**Chorismate synthase (LOC100814518) in Glycine max**

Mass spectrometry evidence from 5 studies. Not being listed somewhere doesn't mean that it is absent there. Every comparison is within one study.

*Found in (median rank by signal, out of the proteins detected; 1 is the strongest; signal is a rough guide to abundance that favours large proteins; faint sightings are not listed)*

  root	#960 of 5500 (1 study)
  leaf	#980 of 4500 (2 studies, 840 to 1100)
  radicle	#1200 of 3100 (1 study)
  alternative protein food	#1900 of 4300 (1 study)